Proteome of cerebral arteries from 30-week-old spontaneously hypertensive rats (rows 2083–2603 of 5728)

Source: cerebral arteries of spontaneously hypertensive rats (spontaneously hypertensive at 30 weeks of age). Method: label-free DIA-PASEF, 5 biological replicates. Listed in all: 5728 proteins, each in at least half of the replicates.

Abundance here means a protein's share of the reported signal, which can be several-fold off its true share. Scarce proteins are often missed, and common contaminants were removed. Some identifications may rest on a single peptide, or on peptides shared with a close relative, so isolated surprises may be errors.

Rank	Symbol	Protein	Abundance (ppm)	Found in
2083	Oxa1l		84	5/5
2084	Tymp	Thymidine phosphorylase	84	5/5
2085	Tbl2		84	5/5
2086	Ddah1	N(G),N(G)-dimethylarginine dimethylaminohydrolase 1	84	5/5
2087	Smap1		84	5/5
2088	Crat	Carnitine O-acetyltransferase	84	5/5
2089	Naaa	N-acylethanolamine-hydrolyzing acid amidase	84	5/5
2090	Rangap1		84	5/5
2091	Poldip2		84	5/5
2092	Gja1	Gap junction alpha-1 protein	84	5/5
2093	Gdpd1	Lysophospholipase D GDPD1	84	5/5
2094	Parp3		84	5/5
2095	Fam234a	Protein FAM234A	84	5/5
2096	Adgra2		84	5/5
2097	Prkaa1	5'-AMP-activated protein kinase catalytic subunit alpha-1	84	5/5
2098	Cd99l2	CD99 antigen-like protein 2	84	5/5
2099	Psmd5		84	5/5
2100	Cmas	N-acylneuraminate cytidylyltransferase	83	5/5
2101	Pafah1b3	Platelet-activating factor acetylhydrolase IB subunit alpha1	83	5/5
2102	Ntrk2	BDNF/NT-3 growth factors receptor	83	5/5
2103	Kpna6		83	5/5
2104	Ogfod3	2-oxoglutarate and iron-dependent oxygenase domain-containing protein 3	83	5/5
2105	Dnajc5	DnaJ homolog subfamily C member 5	83	5/5
2106	Rab3gap2	Rab3 GTPase-activating protein non-catalytic subunit	83	5/5
2107	Tubb2b	Tubulin beta-2B chain	83	5/5
2108	Pcdh1		83	5/5
2109	Ndufaf4	NADH dehydrogenase [ubiquinone] 1 alpha subcomplex assembly factor 4	83	5/5
2110	Spcs3	Signal peptidase complex subunit 3	83	5/5
2111	Sf3a2	Splicing factor 3A subunit 2	83	5/5
2112	Fam91a1		83	5/5
2113	Dhcr24	Delta(24)-sterol reductase	82	5/5
2114	Syap1		82	5/5
2115	Slc13a4		82	5/5
2116	Spryd7	SPRY domain-containing protein 7	82	5/5
2117	Cbr3	Carbonyl reductase [NADPH] 3	82	5/5
2118	Col4a1		82	5/5
2119	Serbp1	SERPINE1 mRNA-binding protein 1	82	5/5
2120	Man2a1	Alpha-mannosidase 2	82	5/5
2121	Epdr1	Mammalian ependymin-related protein 1	82	5/5
2122	Vkorc1	Vitamin K epoxide reductase complex subunit 1	82	5/5
2123	Pank4	4'-phosphopantetheine phosphatase	82	5/5
2124	Rtn1	Reticulon-1	82	5/5
2125	Aebp1	Adipocyte enhancer-binding protein 1	82	5/5
2126	Scfd1	Sec1 family domain-containing protein 1	82	5/5
2127	Uqcc4		82	5/5
2128	Abca9		82	5/5
2129	Ttn		82	5/5
2130	Selenom		82	5/5
2131	Dpp8		82	5/5
2132	Fibp		81	5/5
2133	Acta1	Actin, alpha skeletal muscle	81	5/5
2134	Ccdc93	Coiled-coil domain-containing protein 93	81	5/5
2135	Wdr45b		81	5/5
2136	Bag5	BAG family molecular chaperone regulator 5	81	5/5
2137	Pcbp2		81	5/5
2138	Mtpn	Myotrophin	81	5/5
2139	Crabp2	Cellular retinoic acid-binding protein 2	81	5/5
2140	Dtx3l		81	5/5
2141	Dhx9		81	5/5
2142	Txn	Thioredoxin	81	5/5
2143	Dab2	Disabled homolog 2	81	5/5
2144	Yme1l1	ATP-dependent zinc metalloprotease YME1L1	81	5/5
2145	Apod	Apolipoprotein D	81	5/5
2146	Nid2	Nidogen-2	81	5/5
2147	Napb	Beta-soluble NSF attachment protein	81	5/5
2148	Epm2aip1		81	5/5
2149	Sf3a1		81	5/5
2150	Ccdc51	Mitochondrial potassium channel	81	5/5
2151	Tspan6		81	5/5
2152	Stx7	Syntaxin-7	80	5/5
2153	Slc8a1	Sodium/calcium exchanger 1	80	5/5
2154	Cope		80	5/5
2155	Iscu		80	5/5
2156	Ptpn23	Tyrosine-protein phosphatase non-receptor type 23	80	5/5
2157	Arglu1	Arginine and glutamate-rich protein 1	80	5/5
2158	Itgb2		80	5/5
2159	Dync1i1	Cytoplasmic dynein 1 intermediate chain 1	80	5/5
2160	Ccar2		80	5/5
2161	Rab28	Ras-related protein Rab-28	80	5/5
2162	Arhgap17	Rho GTPase-activating protein 17	80	5/5
2163	Coa3		80	5/5
2164	Fbxo6	F-box only protein 6	80	5/5
2165	Wls	Protein wntless homolog	80	5/5
2166	Eif2b3	Translation initiation factor eIF2B subunit gamma	80	5/5
2167	Ubl3	Ubiquitin-like protein 3	80	5/5
2168	Fkbp14		80	5/5
2169	Snrpb2		80	5/5
2170	Ddx23		80	5/5
2171	Lgals3bp	Galectin-3-binding protein	80	5/5
2172	Lcmt1	Leucine carboxyl methyltransferase 1	80	5/5
2173	Pnpo	Pyridoxine-5'-phosphate oxidase	79	5/5
2174	Rtn4ip1		79	5/5
2175	Ppp2cb	Serine/threonine-protein phosphatase 2A catalytic subunit beta isoform	79	5/5
2176	Bzw1	eIF5-mimic protein 2	79	5/5
2177	Enpp4		79	5/5
2178	Pigk		79	5/5
2179	Pik3r4	Phosphoinositide 3-kinase regulatory subunit 4	79	5/5
2180	Ccdc22	Coiled-coil domain-containing protein 22	79	5/5
2181	Tpd52		79	5/5
2182	Srpra		79	5/5
2183	L1cam	Neural cell adhesion molecule L1	79	5/5
2184	Pml		78	5/5
2185	Scg2	Secretogranin-2	78	5/5
2186	Rad50	DNA repair protein RAD50	78	5/5
2187	Lamc3		78	5/5
2188	Gmps	GMP synthase [glutamine-hydrolyzing]	78	5/5
2189	Ampd2	AMP deaminase 2	78	5/5
2190	Srsf9	Serine/arginine-rich splicing factor 9	78	5/5
2191	Faf2	FAS-associated factor 2	78	5/5
2192	Mtnd5		78	5/5
2193	Sec24b		78	5/5
2194	ENSRNOG00000069260		78	5/5
2195	Twf1	Twinfilin-1	78	5/5
2196	Npnt		78	5/5
2197	Dnajc7		78	5/5
2198	Golm2		78	5/5
2199	Fkbp11		78	5/5
2200	Snap25	Synaptosomal-associated protein 25	78	5/5
2201	Ogt	UDP-N-acetylglucosamine--peptide N-acetylglucosaminyltransferase 110 kDa subunit	78	5/5
2202	Ecsit	Evolutionarily conserved signaling intermediate in Toll pathway, mitochondrial	77	5/5
2203	Gsk3a	Glycogen synthase kinase-3 alpha	77	5/5
2204	Col3a1	Collagen alpha-1(III) chain	77	5/5
2205	Plod1	Procollagen-lysine,2-oxoglutarate 5-dioxygenase 1	77	5/5
2206	Mtx2		77	5/5
2207	Cpped1	Serine/threonine-protein phosphatase CPPED1	77	5/5
2208	Bcat1	Branched-chain-amino-acid aminotransferase, cytosolic	77	5/5
2209	Osbp		77	5/5
2210	Gna14		77	5/5
2211	Colgalt1		77	5/5
2212	Aox3	Aldehyde oxidase 3	77	5/5
2213	Jagn1	Protein jagunal homolog 1	77	5/5
2214	Nploc4	Nuclear protein localization protein 4 homolog	77	5/5
2215	Clasp2	CLIP-associating protein 2	77	5/5
2216	Shisa4		77	5/5
2217	Wnk2		77	5/5
2218	Pxn	Paxillin	77	5/5
2219	Rbm14		77	5/5
2220	Rbpms2	RNA binding protein, mRNA processing factor 2	77	5/5
2221	Naaladl2		77	5/5
2222	A2m	Alpha-2-macroglobulin	77	5/5
2223	Nup155	Nuclear pore complex protein Nup155	76	5/5
2224	Phyh	Phytanoyl-CoA dioxygenase, peroxisomal	76	5/5
2225	Ptgfrn	Prostaglandin F2 receptor negative regulator	76	5/5
2226	Srrt		76	5/5
2227	Sars1	Serine--tRNA ligase, cytoplasmic	76	5/5
2228	Ctsc	Dipeptidyl peptidase 1	76	5/5
2229	Mtnd1		76	5/5
2230	Fam98a	Protein FAM98A	76	5/5
2231	Tgfbi		76	5/5
2232	Slc6a13	Sodium- and chloride-dependent GABA transporter 2	76	5/5
2233	Slc2a13	Proton myo-inositol cotransporter	76	5/5
2234	Tes	Testin	76	5/5
2235	Prpf19	Pre-mRNA-processing factor 19	76	5/5
2236	Dmac2l	ATP synthase subunit s, mitochondrial	76	5/5
2237	Inpp4a	Inositol polyphosphate-4-phosphatase type I A	76	5/5
2238	Ilkap	Integrin-linked kinase-associated serine/threonine phosphatase 2C	76	5/5
2239	Sec23b		76	5/5
2240	Uba5	Ubiquitin-like modifier-activating enzyme 5	76	5/5
2241	Car14		76	5/5
2242	Nrm	Nurim	76	5/5
2243	Emilin1		76	5/5
2244	Dync1i2	Cytoplasmic dynein 1 intermediate chain 2	76	5/5
2245	Lgmn	Legumain	75	5/5
2246	Ptpn1	Tyrosine-protein phosphatase non-receptor type 1	75	5/5
2247	Rdh10	Retinol dehydrogenase 10	75	5/5
2248	Tssc4	U5 small nuclear ribonucleoprotein TSSC4	75	5/5
2249	Ampd3	AMP deaminase 3	75	5/5
2250	Ap3d1		75	5/5
2251	Cdh5		75	5/5
2252	Lima1	LIM domain and actin-binding protein 1	75	5/5
2253	Hacd3		75	5/5
2254	Bpnt2	Golgi-resident adenosine 3',5'-bisphosphate 3'-phosphatase	75	5/5
2255	Ubxn1	UBX domain-containing protein 1	75	5/5
2256	Tmod1	Tropomodulin-1	75	5/5
2257	Rap1gds1		75	5/5
2258	Abcc3	ATP-binding cassette sub-family C member 3	75	5/5
2259	Rragc		75	5/5
2260	Tmtc3		75	5/5
2261	Mecp2	Methyl-CpG-binding protein 2	75	5/5
2262	Grn	Progranulin	75	5/5
2263	Taok1	Serine/threonine-protein kinase TAO1	75	5/5
2264	Isoc2a		75	5/5
2265	Ddx46	Probable ATP-dependent RNA helicase DDX46	74	5/5
2266	Dcaf8	DDB1- and CUL4-associated factor 8	74	5/5
2267	Sra1	Steroid receptor RNA activator 1	74	5/5
2268	Gldc		74	5/5
2269	Chmp3	Charged multivesicular body protein 3	74	5/5
2270	Vps4a	Vacuolar protein sorting-associated protein 4A	74	5/5
2271	Gtpbp1	GTP-binding protein 1	74	5/5
2272	Nck1		74	5/5
2273	Slc44a2	Choline transporter-like protein 2	74	5/5
2274	Ergic3		74	5/5
2275	Yap1	Transcriptional coactivator YAP1	74	5/5
2276	Mrpl37	Large ribosomal subunit protein mL37	74	5/5
2277	Zfpl1		74	5/5
2278	Yipf5	Protein YIPF5	74	5/5
2279	Dock6		74	5/5
2280	Smpd4		74	5/5
2281	Pmfbp1	Polyamine-modulated factor 1-binding protein 1	74	4/5
2282	U2surp		74	5/5
2283	Eny2		73	5/5
2284	Xxylt1		73	5/5
2285	Dnajb11	DnaJ homolog subfamily B member 11	73	5/5
2286	Lzic	Protein LZIC	73	5/5
2287	Plin3		73	5/5
2288	Cadm1	Cell adhesion molecule 1	73	5/5
2289	Tbc1d10a		73	5/5
2290	Acsm3	Acyl-coenzyme A synthetase ACSM3, mitochondrial	73	4/5
2291	Mrps31	Small ribosomal subunit protein mS31	73	5/5
2292	Mia2		73	5/5
2293	Cul2		73	5/5
2294	Aak1	AP2-associated protein kinase 1	73	5/5
2295	Vma21		73	5/5
2296	Myo1b	Unconventional myosin-Ib	73	5/5
2297	Gspt1		73	5/5
2298	Fxyd1	Phospholemman	73	5/5
2299	Ppp1r11	E3 ubiquitin-protein ligase PPP1R11	73	5/5
2300	Sar1a		73	5/5
2301	Fbln2		73	5/5
2302	Snx18		73	5/5
2303	Rae1	mRNA export factor	73	5/5
2304	Grhpr		72	5/5
2305	Micu1	Calcium uptake protein 1, mitochondrial	72	5/5
2306	Capn5	Calpain-5	72	5/5
2307	Vps28	Vacuolar protein sorting-associated protein 28 homolog	72	5/5
2308	Snca	Alpha-synuclein	72	5/5
2309	Ndufa10	NADH dehydrogenase [ubiquinone] 1 alpha subcomplex subunit 10, mitochondrial	72	5/5
2310	Rras2		72	5/5
2311	Ripor2	Rho family-interacting cell polarization regulator 2	72	4/5
2312	Mtfr1l	Mitochondrial fission regulator 1-like	72	5/5
2313	Tnfaip8		72	5/5
2314	Zfp62		72	4/5
2315	Sgpl1	Sphingosine-1-phosphate lyase 1	72	5/5
2316	Psmb7	Proteasome subunit beta type-7	72	5/5
2317	Lancl1	Glutathione S-transferase LANCL1	72	5/5
2318	Sacs		72	5/5
2319	Ppih		72	5/5
2320	Mdk	Midkine	72	5/5
2321	Gatc	Glutamyl-tRNA(Gln) amidotransferase subunit C, mitochondrial	72	5/5
2322	Adprh	ADP-ribosylhydrolase ARH1	72	5/5
2323	Syvn1		72	5/5
2324	Bola1		72	5/5
2325	Gas6	Growth arrest-specific protein 6	72	5/5
2326	Sypl1		72	5/5
2327	Vsnl1	Visinin-like protein 1	72	5/5
2328	Arf5	ADP-ribosylation factor 5	72	5/5
2329	Slc2a3	Solute carrier family 2, facilitated glucose transporter member 3	71	5/5
2330	Pak4		71	5/5
2331	Uap1l1		71	5/5
2332	G6pc3	Glucose-6-phosphatase 3	71	5/5
2333	Ctnna3		71	5/5
2334	Frrs1l	DOMON domain-containing protein FRRS1L	71	5/5
2335	Klc1	Kinesin light chain 1	71	5/5
2336	Supt5h		71	5/5
2337	Jag1	Protein jagged-1	71	5/5
2338	Golgb1		71	5/5
2339	Eif2a		71	5/5
2340	Igh-1a	Ig gamma-2B chain C region	71	5/5
2341	S100a9	Protein S100-A9	71	5/5
2342	Usp39		71	5/5
2343	Csnk1a1	Casein kinase I isoform alpha	71	5/5
2344	Sfxn2		71	5/5
2345	Fam50a		71	5/5
2346	Mta2		71	5/5
2347	Madd	MAP kinase-activating death domain protein	71	5/5
2348	Mia3		71	5/5
2349	Ilf2	Interleukin enhancer-binding factor 2	71	5/5
2350	Prpf4		71	5/5
2351	Atp11c		71	5/5
2352	Slc25a10	Mitochondrial dicarboxylate carrier	71	5/5
2353	Mrps34		71	5/5
2354	Rpia		71	5/5
2355	Akap7	A-kinase anchor protein 7 isoforms delta and gamma	71	5/5
2356	Lamtor5		70	5/5
2357	Postn		70	5/5
2358	Lcp1		70	5/5
2359	Amph	Amphiphysin	70	5/5
2360	Rmdn3	Regulator of microtubule dynamics protein 3	70	5/5
2361	Polr2b		70	5/5
2362	Cggbp1		70	5/5
2363	Septin6		70	5/5
2364	Slc7a2	Cationic amino acid transporter 2	70	5/5
2365	Ero1a	ERO1-like protein alpha	70	5/5
2366	Clu	Clusterin	70	5/5
2367	Rcc2		70	5/5
2368	Sec61a2		70	5/5
2369	Reep3		70	5/5
2370	Api5		70	5/5
2371	Necap2	Adaptin ear-binding coat-associated protein 2	70	5/5
2372	Wdr37		70	5/5
2373	Wipf1	WAS/WASL-interacting protein family member 1	70	5/5
2374	Traf6	TNF receptor-associated factor 6	70	5/5
2375	Tspan7		70	5/5
2376	Gga1		70	5/5
2377	Ablim1		70	5/5
2378	Stat6		70	5/5
2379	Fnbp1l	Formin-binding protein 1-like	70	5/5
2380	Pcna	Proliferating cell nuclear antigen	70	5/5
2381	Mtif3		70	5/5
2382	Dyrk1a	Dual specificity tyrosine-phosphorylation-regulated kinase 1A	69	5/5
2383	Zc3h7b		69	5/5
2384	Mipep	Mitochondrial intermediate peptidase	69	5/5
2385	Nudt21	Cleavage and polyadenylation specificity factor subunit 5	69	5/5
2386	Atp13a5		69	5/5
2387	Sspn		69	5/5
2388	Git1	ARF GTPase-activating protein GIT1	69	5/5
2389	Rbm12		69	5/5
2390	Ssc5d		69	5/5
2391	Acox3	Peroxisomal acyl-coenzyme A oxidase 3	69	5/5
2392	Mlst8	Target of rapamycin complex subunit LST8	69	5/5
2393	Mapk9	Mitogen-activated protein kinase 9	69	5/5
2394	Ddx3x		69	5/5
2395	Prmt5		69	5/5
2396	Mtnd4		69	5/5
2397	Fxr1	RNA-binding protein FXR1	69	5/5
2398	Icam1	Intercellular adhesion molecule 1	69	5/5
2399	Chchd6	MICOS complex subunit Mic25	69	5/5
2400	Cpe	Carboxypeptidase E	68	5/5
2401	Exoc5	Exocyst complex component 5	68	5/5
2402	Pigt		68	5/5
2403	Saraf	Store-operated calcium entry-associated regulatory factor	68	5/5
2404	Ccn3	CCN family member 3	68	5/5
2405	Kif13b		68	5/5
2406	Mob2		68	5/5
2407	Vta1		68	5/5
2408	Nek9		68	5/5
2409	C8h11orf54		68	5/5
2410	Rnf114	E3 ubiquitin-protein ligase RNF114	68	5/5
2411	Crtc3		68	5/5
2412	Pdcd5		68	5/5
2413	Cdv3	Protein CDV3 homolog	68	5/5
2414	Cxcl12		68	5/5
2415	Abhd4		68	5/5
2416	Tmed1	Transmembrane emp24 domain-containing protein 1	68	5/5
2417	Dnm1	Dynamin-1	68	5/5
2418	Tnpo1		68	5/5
2419	Stum		68	5/5
2420	Map2k4		68	5/5
2421	Acads	Short-chain specific acyl-CoA dehydrogenase, mitochondrial	68	5/5
2422	Cdk5	Cyclin-dependent kinase 5	68	5/5
2423	Rab11fip5		68	5/5
2424	Brcc3	Lys-63-specific deubiquitinase BRCC36	68	5/5
2425	Notch2	Neurogenic locus notch homolog protein 2	68	5/5
2426	Atg3	Ubiquitin-like-conjugating enzyme ATG3	68	5/5
2427	Tmem204	Transmembrane protein 204	68	5/5
2428	Sirt2	NAD-dependent protein deacetylase sirtuin-2	68	5/5
2429	Agk		68	5/5
2430	Rmnd1		68	5/5
2431	Siae	Sialate O-acetylesterase	68	5/5
2432	Tmx4		68	5/5
2433	Crp	C-reactive protein	68	5/5
2434	Zhx2	Zinc fingers and homeoboxes protein 2	67	5/5
2435	Ggact	Gamma-glutamylaminecyclotransferase	67	5/5
2436	Igfbp2	Insulin-like growth factor-binding protein 2	67	5/5
2437	Exosc4		67	5/5
2438	Dcun1d1		67	5/5
2439	Umps		67	5/5
2440	Polr2i		67	5/5
2441	Trpm3		67	5/5
2442	Eefsec		67	5/5
2443	Fkbp15		67	5/5
2444	Ilvbl		67	5/5
2445	Ace	Angiotensin-converting enzyme	67	5/5
2446	Adnp	Activity-dependent neuroprotector homeobox protein	67	5/5
2447	Clpp		67	5/5
2448	Specc1l	Cytospin-A	67	5/5
2449	Fyco1		67	5/5
2450	Nt5c3a		67	5/5
2451	Stk3	Serine/threonine-protein kinase 3	67	5/5
2452	Ncbp2	Nuclear cap-binding protein subunit 2	67	5/5
2453	Hdhd3		67	5/5
2454	Aldh1l1	Cytosolic 10-formyltetrahydrofolate dehydrogenase	67	5/5
2455	Mybbp1a	Myb-binding protein 1A	67	5/5
2456	Sart1	U4/U6.U5 tri-snRNP-associated protein 1	67	5/5
2457	Slc25a25	Mitochondrial adenyl nucleotide antiporter SLC25A25	67	5/5
2458	Tnks1bp1		67	5/5
2459	Znf22	Zinc finger protein 22	67	5/5
2460	Sptlc1	Serine palmitoyltransferase 1	67	5/5
2461	Tmem87a		67	5/5
2462	Sec24c		67	5/5
2463	Mcrip1	Mapk-regulated corepressor-interacting protein 1	67	5/5
2464	ENSRNOG00000065303		67	5/5
2465	Ttc9c	Tetratricopeptide repeat protein 9C	67	5/5
2466	Castor2		67	5/5
2467	Mecr	Enoyl-[acyl-carrier-protein] reductase, mitochondrial	66	5/5
2468	Atl2		66	5/5
2469	Usp15	Ubiquitin carboxyl-terminal hydrolase 15	66	5/5
2470	Stim2		66	5/5
2471	Rab4b	Ras-related protein Rab-4B	66	5/5
2472	Alg13	UDP-N-acetylglucosamine transferase subunit ALG13	66	5/5
2473	Sdk1		66	5/5
2474	Clpb	Mitochondrial disaggregase	66	5/5
2475	Tomm34	Mitochondrial import receptor subunit TOM34	66	5/5
2476	Fubp3		66	5/5
2477	Timm8a	Mitochondrial import inner membrane translocase subunit Tim8 A	66	5/5
2478	Pkp4		66	5/5
2479	Gbf1		66	5/5
2480	Pdxp	Chronophin	66	5/5
2481	Slc12a4	Solute carrier family 12 member 4	66	5/5
2482	Rps15a-ps3		66	5/5
2483	Etl4		66	5/5
2484	Cntfr	Ciliary neurotrophic factor receptor subunit alpha	66	5/5
2485	Borcs7		66	5/5
2486	Dhx29		66	5/5
2487	Nars2		66	5/5
2488	Lemd3		65	5/5
2489	Nt5c		65	5/5
2490	Chmp5	Charged multivesicular body protein 5	65	5/5
2491	Prpsap2	Phosphoribosyl pyrophosphate synthase-associated protein 2	65	5/5
2492	Plekha6		65	5/5
2493	Aldh16a1	Aldehyde dehydrogenase family 16 member A1	65	5/5
2494	Gripap1	GRIP1-associated protein 1	65	5/5
2495	Apex1	DNA repair nuclease/redox regulator APEX1	65	5/5
2496	Yars2	Tyrosine--tRNA ligase, mitochondrial	65	5/5
2497	Efl1		65	5/5
2498	Prpf40a		65	5/5
2499	Snx17	Sorting nexin-17	65	5/5
2500	Hacl1	2-hydroxyacyl-CoA lyase 1	65	5/5
2501	Pnpt1		65	5/5
2502	Sdf4	45 kDa calcium-binding protein	65	5/5
2503	Zw10	Centromere/kinetochore protein zw10 homolog	65	5/5
2504	Man1a2		65	5/5
2505	Anp32e	Acidic leucine-rich nuclear phosphoprotein 32 family member E	65	5/5
2506	Ldlr	Low-density lipoprotein receptor	65	5/5
2507	Kyat3	Kynurenine--oxoglutarate transaminase 3	65	5/5
2508	Pycr2	Pyrroline-5-carboxylate reductase 2	65	5/5
2509	Rab31	Ras-related protein Rab-31	65	5/5
2510	Arhgap10		65	5/5
2511	Gak	Cyclin-G-associated kinase	65	5/5
2512	Pcbd1	Pterin-4-alpha-carbinolamine dehydratase	65	5/5
2513	Letmd1		65	5/5
2514	Acin1		65	5/5
2515	Triap1		65	5/5
2516	Pter	N-acetyltaurine hydrolase	65	5/5
2517	Plcb3	1-phosphatidylinositol 4,5-bisphosphate phosphodiesterase beta-3	65	5/5
2518	Mad1l1		65	5/5
2519	Oplah	5-oxoprolinase	65	5/5
2520	Ppp6c	Serine/threonine-protein phosphatase 6 catalytic subunit	64	5/5
2521	Bckdhb	2-oxoisovalerate dehydrogenase subunit beta, mitochondrial	64	5/5
2522	Tatdn1		64	5/5
2523	AABR07060872.1	Ig-like domain-containing protein	64	5/5
2524	Lypla1	Acyl-protein thioesterase 1	64	5/5
2525	Gramd2b	GRAM domain-containing protein 2B	64	5/5
2526	Gtf2f2	General transcription factor IIF subunit 2	64	5/5
2527	Map1s	Microtubule-associated protein 1S	64	5/5
2528	Rbm42	RNA-binding protein 42	64	5/5
2529	Abca2	ATP-binding cassette sub-family A member 2	64	5/5
2530	Mtpap		64	5/5
2531	Skic8	Superkiller complex protein 8	64	5/5
2532	Ptcd3		64	5/5
2533	Vps13a		64	5/5
2534	Gstm3		64	5/5
2535	Eea1		64	5/5
2536	Akap6	A-kinase anchor protein 6	64	5/5
2537	Rtn2	Reticulon-2	64	5/5
2538	Ccz1		64	5/5
2539	Slc6a11	Sodium- and chloride-dependent GABA transporter 3	64	5/5
2540	Romo1		64	5/5
2541	Inmt		64	5/5
2542	Psma2	Proteasome subunit alpha type-2	64	5/5
2543	Nudcd1		64	5/5
2544	Cdc42bpa	Serine/threonine-protein kinase MRCK alpha	64	5/5
2545	Flii		64	5/5
2546	Myo1d	Unconventional myosin-Id	64	5/5
2547	Elp3		64	5/5
2548	Krt8	Keratin, type II cytoskeletal 8	63	5/5
2549	Clec10a	C-type lectin domain family 10 member A	63	5/5
2550	Ptms	Parathymosin	63	5/5
2551	Fkbp5		63	5/5
2552	Ctps1		63	5/5
2553	Smpd2	Sphingomyelin phosphodiesterase 2	63	5/5
2554	Gpat3	Glycerol-3-phosphate acyltransferase 3	63	5/5
2555	Cyrib		63	5/5
2556	Ppp2r2a	Serine/threonine-protein phosphatase 2A 55 kDa regulatory subunit B alpha isoform	63	5/5
2557	Mxra8	Matrix remodeling-associated protein 8	63	5/5
2558	Hsd17b8	(3R)-3-hydroxyacyl-CoA dehydrogenase	63	5/5
2559	Pmpcb	Mitochondrial-processing peptidase subunit beta	63	5/5
2560	Xirp1		63	5/5
2561	Puf60	Poly(U)-binding-splicing factor PUF60	63	5/5
2562	Acat2	Acetyl-CoA acetyltransferase, cytosolic	63	5/5
2563	Mrpl39		63	5/5
2564	Isoc1	Isochorismatase domain-containing protein 1	63	5/5
2565	Sestd1		63	5/5
2566	Tanc1	Protein TANC1	63	5/5
2567	Eppk1		63	5/5
2568	Hspb7	Heat shock protein beta-7	63	5/5
2569	Edf1	Endothelial differentiation-related factor 1	63	5/5
2570	Coq3	Ubiquinone biosynthesis O-methyltransferase, mitochondrial	63	5/5
2571	Psmb8	Proteasome subunit beta type-8	63	5/5
2572	Adcy5	Adenylate cyclase type 5	63	5/5
2573	Fbl	rRNA 2'-O-methyltransferase fibrillarin	63	5/5
2574	Cul4a		63	5/5
2575	Tmem65		63	5/5
2576	Dnajc13		63	5/5
2577	Acp6		63	5/5
2578	Ptges2		63	5/5
2579	Myg1	MYG1 exonuclease	63	5/5
2580	Itpr2	Inositol 1,4,5-trisphosphate-gated calcium channel ITPR2	63	5/5
2581	Tomm5		62	5/5
2582	Gaa	Lysosomal alpha-glucosidase	62	5/5
2583	Bub3		62	5/5
2584	Ubqln2		62	5/5
2585	Syne3		62	5/5
2586	Bicd2		62	5/5
2587	Fut8	Alpha-(1,6)-fucosyltransferase	62	5/5
2588	Plxdc2		62	5/5
2589	Cic		62	5/5
2590	Cog4		62	5/5
2591	Tgfb3	Transforming growth factor beta-3 proprotein	62	5/5
2592	Pear1		62	5/5
2593	Man2c1	Alpha-mannosidase 2C1	62	5/5
2594	Exoc4	Exocyst complex component 4	62	5/5
2595	Mtmr6	Phosphatidylinositol-3,5-bisphosphate 3-phosphatase MTMR6	62	5/5
2596	Slc8a2	Sodium/calcium exchanger 2	62	5/5
2597	Prkar2b	cAMP-dependent protein kinase type II-beta regulatory subunit	62	5/5
2598	Creld1	Protein disulfide isomerase Creld1	62	5/5
2599	Plaa	Phospholipase A-2-activating protein	62	5/5
2600	Scrn3		61	5/5
2601	Arfgef2	Brefeldin A-inhibited guanine nucleotide-exchange protein 2	61	5/5
2602	Nup205		61	5/5
2603	Serpina1	Alpha-1-antiproteinase	61	5/5